## Coenzyme Q8 (Coq8) in Drosophila melanogaster

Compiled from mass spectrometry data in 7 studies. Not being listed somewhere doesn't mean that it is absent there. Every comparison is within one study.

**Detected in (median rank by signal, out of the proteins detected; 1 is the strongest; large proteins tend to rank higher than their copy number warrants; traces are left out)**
flight muscle — no. 920 of 2200 (1 study)
S2R+ cells — no. 1500 of 4200 (1 study)
larva — no. 2100 of 5000 (1 study)
head — no. 2300 of 5300 (3 studies, 1800 to 2500)
prepupa — no. 2800 of 6900 (1 study)

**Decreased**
indirect flight muscles of adult Drosophila melanogaster; salm knockdown vs wild type: 4x (n=2)

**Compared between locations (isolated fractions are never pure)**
Drosophila melanogaster; jump muscle vs flight muscle: 6.1x lower (n=2)